**Vitis vinifera ifrl6 (Isoflavone reductase-like protein 6)**

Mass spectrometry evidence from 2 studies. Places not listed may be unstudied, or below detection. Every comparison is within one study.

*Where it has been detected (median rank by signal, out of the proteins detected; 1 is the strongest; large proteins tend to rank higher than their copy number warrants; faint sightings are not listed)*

- berry skin (Vitis vinifera with Vitis berlandieri with Vitis riparia) — rank 370 of 1000 (1 study)
- leaf petiole (Vitis vinifera with Grapevine red blotch virus) — rank 1000 of 4000 (1 study)
- leaf petiole — rank 1000 of 3900 (1 study)
- berry skin — rank 600 of 1000 (1 study)
- young leaf — rank 1300 of 2400 (1 study)
- young leaf (Vitis vinifera with Grapevine red blotch virus) — rank 1400 of 2400 (1 study)
- leaf (Vitis vinifera with Grapevine red blotch virus) — rank 1700 of 3000 (1 study)
- leaf — rank 1800 of 2900 (1 study)